Title: C16C10.8, Uncharacterized protein C16C10.8, Caenorhabditis elegans

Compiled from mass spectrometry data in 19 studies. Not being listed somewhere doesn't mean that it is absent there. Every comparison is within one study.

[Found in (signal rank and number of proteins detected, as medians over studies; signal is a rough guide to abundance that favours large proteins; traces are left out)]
* gonad | no. 880 of 2500 (1 study)
* adult worm | no. 970 of 2100 (1 study)
* L4 larva | no. 1900 of 6000 (1 study)
* young adult | no. 2000 of 5200 (2 studies, 1500 to 2600)
* whole body | no. 2100 of 5200 (6 studies, 1600 to 2500)
* whole animal | no. 2300 of 5000 (3 studies, 2100 to 2400)
* whole organism | no. 2300 of 4100 (6 studies, 940 to 2400)

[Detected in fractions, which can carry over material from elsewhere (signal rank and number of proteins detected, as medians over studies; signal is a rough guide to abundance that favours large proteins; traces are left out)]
* L4 larva, mitochondria | no. 1600 of 5900 (1 study)

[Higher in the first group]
* ncl-1 RNAi vs control RNAi at adult day 2 [whole adult Caenorhabditis elegans worms fed E. coli HT115]: 1.7x (n=5)
* ncl-1 RNAi vs control RNAi at adult day 6 [whole adult Caenorhabditis elegans worms fed E. coli HT115]: 2.4x (n=5)
* ncl-1 RNAi vs control RNAi at adult day 12 [whole adult Caenorhabditis elegans worms fed E. coli HT115]: 2.7x (n=5)

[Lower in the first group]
* adult day 10 vs adult day 1 [single whole adult Caenorhabditis elegans worms]: 2.4x (n=10)
* adult day 5 vs adult day 1 [single whole adult Caenorhabditis elegans worms]: 3.7x (n=11)
* adult day 12 vs adult day 2, both control RNAi [whole adult Caenorhabditis elegans worms fed E. coli HT115]: 1.9x (n=5)

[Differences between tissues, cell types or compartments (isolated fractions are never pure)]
* gonad vs intestine, single-worm tissue [Caenorhabditis elegans]: 14x higher (n=6)
* gonad vs intestine, tissue pooled from five worms [Caenorhabditis elegans]: 4.7x higher (n=4)
* gonad vs intestine [Caenorhabditis elegans]: 17x higher (n=3)